## Homo sapiens ATOH8 Transcription factor ATOH8 [Q96SQ7]

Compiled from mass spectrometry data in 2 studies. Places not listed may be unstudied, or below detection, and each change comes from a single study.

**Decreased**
• human MCF7 breast cancer cells; long-term estrogen-deprived (LTED) vs parental, both serum-starved and unstimulated: quantified only in parental 0 min (n=3)
• human MCF7 breast cancer cells; tamoxifen-resistant (TAMR) vs parental, both serum-starved and unstimulated: quantified only in parental 0 min (n=3)

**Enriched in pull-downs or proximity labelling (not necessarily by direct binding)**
• anti-HA immunoprecipitates from human HEK293 cells stably expressing GFP or HA-tagged mouse iRhom2; wild-type iRhom2-3xHA pull-down vs GFP control: quantified only in wild-type iRhom2 (n=3)